# CRD1 (Magnesium-protoporphyrin IX monomethyl ester [oxidative] cyclase, chloroplastic) in Arabidopsis thaliana

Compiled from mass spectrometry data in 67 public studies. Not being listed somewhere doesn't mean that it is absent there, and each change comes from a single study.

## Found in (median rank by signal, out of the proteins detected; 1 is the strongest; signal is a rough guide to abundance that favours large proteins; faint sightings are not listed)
shoot  no. 320 of 4400 (5 studies, 180 to 1900)
leaf epidermis  no. 400 of 3700 (1 study)
whole plant  no. 450 of 4600 (5 studies, 370 to 1600)
rosette  no. 360 of 2700 (4 studies, 190 to 490)
seedling  no. 480 of 4000 (19 studies, middle half 280 to 890)
leaf epidermis (Arabidopsis thaliana with Fusarium graminearum)  no. 460 of 3600 (1 study)
seedling (Arabidopsis thaliana with Actinacidiphila bryophytorum)  no. 390 of 2400 (1 study)
leaf  no. 420 of 2300 (14 studies, middle half 340 to 770)
seedling (Arabidopsis thaliana with Actinacidiphila cocklensis)  no. 470 of 2400 (1 study)
cell suspension culture  no. 1900 of 4800 (1 study)
cultured cells  no. 2000 of 3100 (2 studies, 1900 to 2100)
seed  no. 4500 of 7800 (1 study)

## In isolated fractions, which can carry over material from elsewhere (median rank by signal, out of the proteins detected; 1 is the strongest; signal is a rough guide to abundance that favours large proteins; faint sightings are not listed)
shoot, thylakoids  no. 100 of 2600 (1 study)
thylakoid, stroma lamellae  no. 44 of 410 (1 study)
chloroplasts  no. 140 of 3700 (1 study)
leaf, thylakoid BN-PAGE band 1  no. 54 of 460 (1 study)
leaf, thylakoid membranes  no. 91 of 1100 (3 studies, 77 to 120)
leaf, thylakoid BN-PAGE band 3  no. 65 of 380 (1 study)
leaf, thylakoid BN-PAGE band 2  no. 71 of 440 (1 study)
leaf, chloroplasts  no. 200 of 1400 (1 study)
leaf, membranes  no. 280 of 1500 (1 study)
inflorescence, nuclei-enriched extract  no. 650 of 3200 (1 study)

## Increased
10 mM KNO3 vs 1 mM KNO3, in anac mutant, in roots of 11-day-old Arabidopsis thaliana seedlings: 1.6x (n=3)
imbibed (48 h) vs after-ripened seeds, monosomal fraction, in seeds of Arabidopsis thaliana accession Col-0: 11x (n=3)
imbibed (48 h) vs freshly harvested seeds, polysomal fraction, in seeds of Arabidopsis thaliana accession Col-0: 25x (n=3)
72 h white light vs 0 h (etiolated), in whole seedlings of Arabidopsis thaliana Col-0 grown 3 days in the dark: 2.8x (n=3)
96 h white light vs 0 h (etiolated), in whole seedlings of Arabidopsis thaliana Col-0 grown 3 days in the dark: 3x (n=3)
light-grown vs dark-grown, in Arabidopsis thaliana cell suspension cultures: 1.7x (n=4)

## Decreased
phosphate vs phosphate-starved, in Arabidopsis thaliana suspension cell cultures: 1.6x (n=4)
iron deficiency vs control, in rosette leaves of hydroponically grown Arabidopsis thaliana Col-0 plants: 2x (n=4)
simultaneous copper and iron deficiency vs control, in rosette leaves of hydroponically grown Arabidopsis thaliana Col-0 plants: 2.4x (n=4)
gnat7 knockout vs wild type, in rosette leaves of 7-week-old Arabidopsis thaliana Col-0 plants grown in short days: 1.7x (n=4)
Cvi-0 vs Col-0, imbibed seeds, polysomal fraction, in seeds of Arabidopsis thaliana accession Cvi-0 vs seeds of Arabidopsis thaliana accession Col-0: 21x (n=3)
bpg2 mutant with heterozygous uS10c deletion vs wild type, in 3-day-old Arabidopsis thaliana seedlings: 1.8x (n=3)
150 mM NaCl for 2 days vs untreated, in Col-0, in seedlings of Arabidopsis thaliana Col-0: 1.7x (n=3)
cycloheximide (24 h) vs no cycloheximide (24 h), wild type, in 15-day-old Arabidopsis thaliana Col-0 seedlings grown on MS agar with 1% sucrose: 2.2x (n=5)
lincomycin vs untreated, in Col-0, in 6-day-old Arabidopsis thaliana Col-0 seedlings: 7.2x (n=3)
lincomycin vs untreated, in gun1-102 mutant, in 6-day-old Arabidopsis thaliana gun1-102 mutant seedlings: 5.9x (n=3)
var1-1 mutant vs wild type, under cold stress at 12 °C, in whole Arabidopsis thaliana plants: 1.9x (n=3)
carbon starvation vs control with carbon, in Arabidopsis thaliana Col-0 plants: 2x (n=4)
nitrogen starvation vs control with nitrogen, in Arabidopsis thaliana Col-0 plants: 14x (n=4)
carbon starvation vs control with carbon, in atg5 knockout, in Arabidopsis thaliana plants: 2x (n=4)
nitrogen starvation vs control with nitrogen, in atg5 knockout, in Arabidopsis thaliana plants: 17x (n=4); this study has 4 more such comparisons

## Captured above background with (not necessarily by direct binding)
AP-3β-GFP pull-down vs GFP alone, in anti-GFP pull-downs from 7-day-old Arabidopsis thaliana seedlings expressing AP-3β-GFP vs anti-GFP pull-downs from 7-day-old Arabidopsis thaliana seedlings expressing GFP: quantified only in AP-3β-GFP (n=2)
SWP73B-YFP pull-down vs YFP-only control, in anti-GFP pull-downs from three-week-old Arabidopsis thaliana plants: 4.1x (n=6)
SWP73A-YFP pull-down vs YFP-only control, in anti-GFP pull-downs from three-week-old Arabidopsis thaliana plants: 4.3x (n=6)
AHA-labelled click enrichment vs no-AHA control, in click-enriched newly synthesized proteins from Arabidopsis thaliana seedlings: 2.3x (n=4)
5PCP-InsP5 bead pull-down vs control beads, in shoots of 3-week-old Arabidopsis thaliana seedlings: 7.6x (n=2)
AtMC3-GFP pull-down vs wild-type (no GFP) pull-down, both well-watered, in anti-GFP pull-downs from 3-week-old Arabidopsis thaliana plants: 6.1x (n=4)
AtMC3-GFP pull-down vs wild-type (no GFP) pull-down, both after water withdrawal for 5 days, in anti-GFP pull-downs from 3-week-old Arabidopsis thaliana plants: quantified only in MC3-OE drought (n=4)